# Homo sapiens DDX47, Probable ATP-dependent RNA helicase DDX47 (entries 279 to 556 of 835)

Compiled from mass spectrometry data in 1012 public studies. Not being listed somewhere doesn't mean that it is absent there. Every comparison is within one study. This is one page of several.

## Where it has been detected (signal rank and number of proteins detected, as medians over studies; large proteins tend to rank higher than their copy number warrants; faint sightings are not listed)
- KCNR cells — no. 2200 of 8700 (1 study)
- renal proximal tubular epithelial cells (Homo sapiens with BK polyomavirus) — no. 2100 of 7500 (1 study)
- KBM-7 cells — no. 2100 of 7500 (1 study)
- SNU-387 cells — no. 1900 of 6300 (2 studies, 1500 to 2300)
- Caki-2 cells — no. 1400 of 3300 (1 study)
- CD3+ T cells — no. 1300 of 3100 (1 study)
- hCMEC/D3 cells — no. 1800 of 5500 (2 studies)
- cervical squamous cell carcinoma cells — no. 1900 of 6300 (1 study)
- RC-K8 cells — no. 2200 of 7800 (1 study)
- conventional CD4+ T cells — no. 1300 of 3000 (1 study)
- fibroblasts (Homo sapiens with Human betaherpesvirus 5) — no. 2000 of 6900 (1 study)
- renal proximal tubular epithelial cells — no. 2100 of 7500 (1 study)
- peripheral blood leukemia cells — no. 1800 of 5600 (3 studies, 1800 to 2200)
- A1847 cells — no. 1600 of 4400 (1 study)
- MOLM-13 cells — no. 1700 of 4800 (4 studies, 1200 to 2000)
- iPSC-derived cardiomyocytes — no. 1900 of 6100 (6 studies, 1000 to 3600)
- HFFF-TERT fibroblasts (Homo sapiens with Human betaherpesvirus 5) — no. 2100 of 7000 (2 studies, 1800 to 2300)
- MDA-MB-231 cells — no. 1700 of 4900 (31 studies, middle half 1200 to 2200)
- N/TERT keratinocytes — no. 1700 of 4700 (1 study)
- A549-ACE2 cells (Homo sapiens with Severe acute respiratory syndrome coronavirus 2) — no. 1900 of 5700 (3 studies, 1300 to 2200)
- MDA-MB-468 cells — no. 2000 of 6200 (4 studies, 980 to 2200)
- NCI-H1975 cells — no. 1800 of 5500 (2 studies, 1700 to 2000)
- RCC4 cells — no. 2000 of 6300 (1 study)
- H4 neuroglioma cells — no. 1500 of 3500 (1 study)
- regulatory T cells — no. 1400 of 3100 (1 study)
- glioma stem cells — no. 2100 of 7000 (3 studies, 1700 to 3000)
- LS174T cells — no. 1700 of 4700 (2 studies, 1100 to 2300)
- NB4 cells — no. 1800 of 4900 (2 studies, 1500 to 2100)
- LNCaP-abl cells — no. 1100 of 1900 (1 study)
- RPMI-8226 cells — no. 2000 of 6200 (2 studies)
- umbilical vein endothelial cells — no. 1900 of 5600 (4 studies, 940 to 2200)
- peripheral blood AML blasts — no. 1900 of 5500 (1 study)
- SEM cells — no. 2300 of 8100 (1 study)
- naive T cells — no. 1900 of 5400 (1 study)
- urothelial tumor cells — no. 1600 of 3700 (1 study)
- PC-3 cells — no. 2000 of 6400 (9 studies, middle half 1600 to 2400)
- MCF-7 cells — no. 1900 of 5200 (26 studies, middle half 1600 to 2400)
- IMR-90 cells — no. 2200 of 7500 (1 study)
- SKOV3-IP1 cells — no. 2100 of 6300 (1 study)
- MM6 cells — no. 2000 of 5900 (1 study)
- iPSC-derived endothelial cells — no. 2100 of 6700 (1 study)
- naive pluripotent stem cells — no. 1700 of 4300 (1 study)
- HFFF-TERT fibroblasts — no. 2200 of 6900 (2 studies, 1900 to 2400)
- Huh1 cells — no. 2000 of 5900 (2 studies, 1800 to 2200)
- SKM-1 cells — no. 2000 of 6000 (1 study)
- HFFF-TERT fibroblasts (Homo sapiens with Vaccinia virus) — no. 2200 of 6900 (2 studies, 1900 to 2400)
- KG-1a cells — no. 2000 of 6000 (1 study)
- neuroblastoma cells — no. 1600 of 3800 (1 study)
- BT-474 cells — no. 2000 of 5800 (4 studies, 1600 to 3200)
- KARPAS-45 cells — no. 1500 of 3400 (1 study)
- Calu-3 cells — no. 2300 of 7400 (2 studies, 1800 to 2800)
- SiHa cells (Homo sapiens with Human papillomavirus type 16) — no. 1700 of 3900 (1 study)
- triple-negative breast cancer cells — no. 1300 of 2300 (1 study)
- AsPC-1 cells — no. 2000 of 5300 (2 studies, 1400 to 2500)
- lentoid bodies — no. 2500 of 8700 (1 study)
- iPSC-derived podocytes — no. 1600 of 3400 (1 study)
- 92-1 cells — no. 1500 of 2900 (1 study)
- HCCLM3 cells — no. 2100 of 5800 (1 study)
- HSB-2 cells — no. 1600 of 3300 (1 study)
- LX-2 cells — no. 2300 of 7300 (2 studies, 2100 to 2500)
- HPAF-II cells — no. 1900 of 4900 (1 study)
- colorectal tumor — no. 2400 of 8000 (2 studies, 2000 to 2900)
- SUP-T1 cells — no. 1400 of 2700 (2 studies)
- LOUCY cells — no. 1600 of 3600 (1 study)
- CD8+ CAR-T cells — no. 2200 of 6400 (1 study)
- hTERT RPE-1 cells — no. 2300 of 7100 (3 studies, 1700 to 2400)
- MV4-11 cells — no. 2200 of 6700 (5 studies, 1800 to 2500)
- RPE1 cells — no. 1700 of 3800 (4 studies, 620 to 2100)
- trophoblast stem cells — no. 2000 of 5200 (2 studies, 1500 to 2400)
- SK-MEL-239 cells — no. 1900 of 4700 (1 study)
- B cells — no. 1900 of 4900 (2 studies, 1400 to 2400)
- fibroblasts (Homo sapiens with Murine respirovirus) — no. 2300 of 7300 (1 study)
- A549-ACE2 cells (Homo sapiens with Severe acute respiratory syndrome-related coronavirus) — no. 2100 of 5700 (1 study)
- THP-1 cells — no. 2000 of 5500 (14 studies, middle half 1300 to 2600)
- CaOV3 cells — no. 2000 of 5000 (1 study)
- SK-BR-3 cells — no. 2100 of 5600 (3 studies, 950 to 3500)
- iPSC-derived myoblasts — no. 2100 of 5700 (1 study)
- osteoblasts — no. 2300 of 7100 (1 study)
- MKN cells — no. 1300 of 2200 (1 study)
- LN-229 cells — no. 1500 of 2900 (1 study)
- AML cells — no. 2200 of 6000 (3 studies, 1800 to 3100)
- pancreatic stellate cells — no. 1800 of 4200 (1 study)
- CD8+ T cells — no. 1500 of 2800 (2 studies, 1400 to 1600)
- leukemic stem/progenitor cells — no. 2500 of 7800 (1 study)
- AMO-1 cells — no. 1800 of 3900 (2 studies)
- PC-3 and PC-3M cells — no. 1500 of 2600 (1 study)
- brain endothelial cells — no. 2600 of 8500 (1 study)
- HCT-15 cells — no. 2200 of 5900 (2 studies, 1100 to 3200)
- cancer-associated fibroblasts — no. 2300 of 6700 (2 studies)
- Capan-2 cells — no. 2000 of 4900 (1 study)
- UMRC-2 cells — no. 1400 of 2400 (1 study)
- Hs 578T cells — no. 2200 of 5600 (2 studies, 2000 to 2300)
- VCaP cells — no. 2300 of 6300 (2 studies, 1500 to 3100)
- EBC-1 cells — no. 2400 of 7100 (1 study)
- epithelial cells — no. 1500 of 2900 (1 study)
- mobilized peripheral blood CD34+ cells — no. 2600 of 8300 (1 study)
- T47D cells — no. 2200 of 5700 (4 studies, 1800 to 2800)
- PL45 cells — no. 1400 of 2500 (1 study)
- CD34+ hematopoietic stem/progenitor cells — no. 2400 of 7000 (1 study)
- breast tumor — no. 2000 of 4600 (3 studies, 1800 to 2400)
- mesenchymal stem cells — no. 2400 of 6900 (2 studies, 1700 to 3200)
- NB1 cells — no. 2700 of 8300 (2 studies, 1900 to 3500)
- BT-549 cells — no. 2500 of 7000 (3 studies, 2000 to 3300)
- aortic endothelial cells — no. 2700 of 8600 (1 study)
- HFF-1 cells (Homo sapiens with Human betaherpesvirus 5) — no. 2100 of 5100 (1 study)
- H1975 cells — no. 1600 of 3000 (1 study)
- RPTEC/TERT1 cells — no. 1900 of 4000 (1 study)
- infected red blood cells (Plasmodium falciparum with Homo sapiens) — no. 1300 of 1900 (1 study)
- A431/CCKBR cells — no. 1800 of 3500 (1 study)
- iPSC-derived cardioids — no. 2000 of 4600 (1 study)
- U937 cells — no. 2200 of 5400 (6 studies, 1800 to 3100)
- melanoma — no. 2600 of 7400 (2 studies, 2300 to 2900)
- OMM2.5 cells — no. 1700 of 3400 (1 study)
- memory T cells — no. 2200 of 5500 (1 study)
- MRC-5 cells — no. 2100 of 4700 (2 studies, 2000 to 2100)
- Mono-Mac-6 cells — no. 2300 of 6000 (1 study)
- liver sinusoidal endothelial cells — no. 2500 of 6800 (1 study)
- CD34+ bone marrow cells — no. 1900 of 4100 (1 study)
- Calu-3 cells (Homo sapiens with Severe acute respiratory syndrome coronavirus 2) — no. 2600 of 7400 (4 studies, 2000 to 2700)
- BJ-5ta cells — no. 2400 of 6400 (1 study)
- H9 embryonic stem cells — no. 2100 of 4600 (1 study)
- luminal progenitor cells — no. 2300 of 5800 (1 study)
- OCI-AML3 cells — no. 2000 of 4300 (3 studies, 1300 to 2300)
- enteroids — no. 2400 of 6300 (1 study)
- brainstem organoids — no. 1700 of 3000 (1 study)
- foreskin fibroblasts — no. 2600 of 7200 (1 study)
- keratinocytes — no. 2000 of 4200 (4 studies, 1600 to 2500)
- diffuse intrinsic pontine glioma cells — no. 1600 of 2600 (1 study)
- OVCAR-8 cells — no. 2500 of 6300 (2 studies, 1800 to 3100)
- DKFZ-BT40 cells — no. 2300 of 5600 (1 study)
- retinal pigment epithelium — no. 2600 of 7100 (1 study)
- brain microvascular endothelial cells — no. 2200 of 4900 (5 studies, 2000 to 2600)
- WM-266-4 cells — no. 1600 of 2500 (1 study)
- VM-Cub-1 cells — no. 1500 of 2400 (1 study)
- MUTZ-3 cells — no. 2000 of 4200 (1 study)
- SW1990 cells — no. 2700 of 7000 (1 study)
- NUGC cells — no. 1500 of 2200 (1 study)
- Ishikawa cells — no. 2400 of 5400 (2 studies, 1900 to 2800)
- ventricular zone — no. 1600 of 2600 (1 study)
- SK-HEP-1 cells — no. 2000 of 3600 (1 study)
- exocrine pancreas — no. 2700 of 6700 (1 study)
- AML blasts — no. 2300 of 5000 (1 study)
- AC16 cells (Homo sapiens with Severe acute respiratory syndrome coronavirus 2) — no. 2200 of 4400 (1 study)
- kidney endothelial cells — no. 3000 of 8500 (1 study)
- THP-1 macrophages (Homo sapiens with Vaccinia virus) — no. 2800 of 7200 (1 study)
- ALL-SIL cells — no. 1900 of 3300 (1 study)
- induced neurons — no. 2700 of 6700 (4 studies, 890 to 4500)
- hepatocytes — no. 2400 of 5200 (1 study)
- granulosa cells — no. 2500 of 5700 (1 study)
- ARPE-19 cells — no. 2700 of 6600 (2 studies)
- HLE-B3 cells — no. 2300 of 4600 (1 study)
- proximal tubular epithelial cells — no. 2700 of 6400 (1 study)
- colorectal adenoma — no. 2400 of 5200 (2 studies, 2200 to 2600)
- OVSAHO cells — no. 2300 of 5000 (1 study)
- cerebral organoids — no. 2600 of 6100 (6 studies, 1400 to 3800)
- NCI-H1650 cells — no. 1900 of 3300 (1 study)
- lung endothelial cells — no. 3100 of 8500 (1 study)
- KMS-34 cells — no. 2300 of 4700 (1 study)
- BT12 cells — no. 1600 of 2400 (1 study)
- U1 cells (Homo sapiens with Human immunodeficiency virus 1) — no. 2700 of 6400 (1 study)
- A-498 cells — no. 2500 of 5300 (2 studies, 1400 to 3600)
- epidermis — no. 1700 of 2600 (1 study)
- CD4+CCR6+ T cells — no. 2400 of 5000 (1 study)
- trophectoderm stem cells — no. 1900 of 3000 (1 study)
- U251 cells — no. 2800 of 6600 (2 studies)
- SCC61 cells — no. 2000 of 3300 (1 study)
- vertebra bone marrow — no. 2600 of 5400 (1 study)
- olfactory neuroepithelial cells — no. 1900 of 2900 (1 study)
- hematopoietic stem cells — no. 2000 of 3500 (1 study)
- HFF-1 cells — no. 2900 of 7200 (2 studies, 2400 to 3500)
- bone marrow stromal stem cells — no. 2100 of 3700 (1 study)
- MAST109 cells — no. 3300 of 8700 (1 study)
- A549-hACE2 cells (Homo sapiens with Severe acute respiratory syndrome coronavirus 2) — no. 2900 of 6700 (1 study)
- BT40 cells — no. 2400 of 4600 (1 study)
- jejunal enteroids — no. 2900 of 6700 (1 study)
- HK-2 cells (Homo sapiens with Severe acute respiratory syndrome coronavirus 2) — no. 2300 of 4300 (1 study)
- Mast97 cells — no. 3300 of 8700 (1 study)
- A549 cells (Homo sapiens with Severe acute respiratory syndrome coronavirus 2) — no. 2300 of 4100 (4 studies, 1500 to 2500)
- induced hepatocytes — no. 2700 of 5900 (1 study)
- low-grade serous ovarian carcinoma cell lines — no. 2600 of 5500 (1 study)
- iPSC-derived neural cells — no. 3300 of 8300 (1 study)
- NCI-H838 cells — no. 2000 of 3100 (1 study)
- DKFZ-BT66 cells — no. 2700 of 5700 (1 study)
- THP-1 macrophages — no. 2700 of 5500 (6 studies, 2600 to 3400)
- A549-hACE2 cells — no. 2900 of 6700 (1 study)
- UPMM3 cells — no. 2100 of 3200 (1 study)
- iPSC-derived astrocytes — no. 3000 of 6800 (4 studies, 2900 to 3500)
- glioblastoma cells — no. 3000 of 6800 (4 studies, 1900 to 3800)
- liver — no. 2700 of 5700 (4 studies, 2300 to 3500)
- peripheral blood leukocytes — no. 2300 of 4100 (1 study)
- BeWo b30 cells — no. 2300 of 4000 (1 study)
- stem cell-derived islets — no. 2500 of 4700 (1 study)
- cardiac organoids — no. 2600 of 5100 (2 studies, 2500 to 2700)
- fibroblasts — no. 3000 of 6800 (5 studies, 1100 to 3100)
- cholangiocytes — no. 3200 of 7500 (1 study)
- coronary artery endothelial cells — no. 2500 of 4800 (2 studies, 2500 to 2600)
- BxPC-3 cells — no. 2100 of 3400 (2 studies, 2100 to 2200)
- choroid plexus organoids — no. 2900 of 6300 (1 study)
- valve interstitial cells — no. 3200 of 7600 (1 study)
- KM12L4a cells — no. 2800 of 5600 (1 study)
- OKF6/TERT1 cells — no. 2400 of 4100 (1 study)
- limbal epithelial stem cells — no. 2400 of 4100 (1 study)
- SK-OV-3 cells — no. 2600 of 4900 (2 studies, 2400 to 2800)
- liver endothelial cells — no. 3500 of 8400 (1 study)
- KGN cells — no. 2500 of 4200 (2 studies, 2000 to 2900)
- blastocyst — no. 2900 of 5800 (1 study)
- placenta barrier model — no. 3200 of 7000 (1 study)
- peripheral blood mononuclear cells — no. 3000 of 6100 (4 studies, 2100 to 3800)
- bone marrow mesenchymal stromal cells — no. 2900 of 5800 (1 study)
- double-positive cells — no. 2900 of 5800 (1 study)
- pancreatic duct-like organoids — no. 2700 of 5000 (2 studies)
- HSMM-C3 cells — no. 2500 of 4100 (1 study)
- endothelial colony forming cells — no. 3500 of 8300 (1 study)
- pericytes — no. 3100 of 6500 (1 study)
- MKL-1 cells (Homo sapiens with Merkel cell polyomavirus) — no. 2400 of 3900 (1 study)
- WaGa cells (Homo sapiens with Merkel cell polyomavirus) — no. 2500 of 4200 (1 study)
- lung tumor — no. 3200 of 6600 (3 studies, 3100 to 3300)
- hepatic stellate cells — no. 3200 of 6400 (1 study)
- pancreas — no. 3100 of 6200 (1 study)
- blood outgrowth endothelial cells — no. 3600 of 8300 (1 study)
- skin — no. 2900 of 5200 (3 studies, 2200 to 3100)
- GSC456 glioblastoma stem cells — no. 3300 of 7000 (1 study)
- iPSC-derived neuronal cells — no. 3500 of 7600 (1 study)
- medulloblastoma — no. 3500 of 7700 (2 studies, 3200 to 3900)
- HFFF2 cells (Homo sapiens with Human betaherpesvirus 5) — no. 3300 of 6800 (1 study)
- intracellular in epithelial cells (Pseudomonas aeruginosa with Homo sapiens) — no. 2600 of 4200 (1 study)
- bile duct — no. 2700 of 4600 (1 study)
- iPSC-derived macrophages — no. 3400 of 7200 (2 studies, 3000 to 3900)
- PeTa cells — no. 2500 of 3700 (1 study)
- SK-N-SH cells (Homo sapiens with Severe acute respiratory syndrome coronavirus 2) — no. 2800 of 4600 (1 study)
- LGG275 astrocytoma cells — no. 3000 of 5300 (1 study)
- patient-derived glioblastoma cells — no. 2600 of 4100 (1 study)
- THP-1 cells (Homo sapiens with Semliki Forest virus) — no. 2900 of 4900 (1 study)
- cardiac endothelial cells — no. 3800 of 8400 (1 study)
- astrocytes — no. 2900 of 4800 (2 studies, 2400 to 3400)
- skin fibroblasts — no. 2900 of 5000 (4 studies, 2100 to 3500)
- neurons — no. 3200 of 5800 (1 study)
- endothelial cells — no. 2700 of 4300 (1 study)
- dermal fibroblasts — no. 3300 of 6200 (4 studies, 3000 to 3600)
- intestinal epithelial cell monolayers — no. 3100 of 5500 (1 study)
- pericytes (Homo sapiens with Human immunodeficiency virus 1 with Severe acute respiratory syndrome coronavirus 2) — no. 3400 of 6500 (1 study)
- cortical organoids — no. 3100 of 5500 (2 studies, 2600 to 3600)
- iPSC-derived microglia — no. 3400 of 6700 (2 studies, 3200 to 3700)
- rectal cancer — no. 2700 of 4000 (1 study)
- cultured adipocytes — no. 3300 of 6000 (1 study)
- LNCaP AI cells — no. 3500 of 6700 (1 study)
- organotypic epidermis — no. 3500 of 6700 (1 study)
- telencephalic organoids — no. 3300 of 5900 (1 study)
- mammary xenograft tumor (Homo sapiens with Mus musculus) — no. 3900 of 8100 (1 study)
- astrocytes (Homo sapiens with Human immunodeficiency virus 1 with Severe acute respiratory syndrome coronavirus 2) — no. 3200 of 5600 (1 study)
- medulloblastoma tumor — no. 3900 of 8300 (1 study)
- kidney tubular epithelial cells — no. 4200 of 9200 (1 study)
- pericytes (Homo sapiens with Severe acute respiratory syndrome coronavirus 2) — no. 3500 of 6500 (1 study)
- transplanted colon organoids — no. 3000 of 4700 (1 study)
- mesangial cells — no. 3600 of 6800 (1 study)
- kidney tubules — no. 3100 of 5000 (1 study)
- dermal lymphatic endothelial cells — no. 3000 of 4600 (1 study)
- pancreatic islets — no. 3400 of 5800 (2 studies, 3200 to 3600)
- ovarian tumor — no. 3800 of 7300 (3 studies, 2500 to 4800)
- HFFF2 cells — no. 3700 of 6700 (1 study)
- kidney organoids — no. 2900 of 4200 (1 study)
- liver metastasis — no. 3800 of 7000 (1 study)
- metastatic pancreatic ductal adenocarcinoma tumor — no. 3800 of 7000 (1 study)
- astrocytes (Homo sapiens with Severe acute respiratory syndrome coronavirus 2) — no. 3500 of 5600 (1 study)
- liver spheroids — no. 3600 of 5900 (1 study)
- pelvis bone marrow — no. 3500 of 5500 (1 study)
- skin organoid epidermis — no. 3900 of 7100 (1 study)
- dentate gyrus — no. 3300 of 4900 (1 study)
- prostate cancer organoids — no. 4000 of 7100 (1 study)
- lung — no. 4100 of 7300 (4 studies, 2700 to 5200)
- kidney — no. 3500 of 5200 (2 studies, 2500 to 4400)
- tumor — no. 3900 of 6200 (1 study)
- bone marrow plasma cells — no. 3800 of 5900 (1 study)
- articular chondrocytes — no. 4200 of 7200 (1 study)
- vertebra — no. 3800 of 5700 (1 study)
- soleus muscle — no. 3800 of 5800 (1 study)
- breast — no. 4100 of 6600 (2 studies, 3400 to 4700)
- iPSC-derived astrocytes (Homo sapiens with JC polyomavirus) — no. 4400 of 7600 (1 study)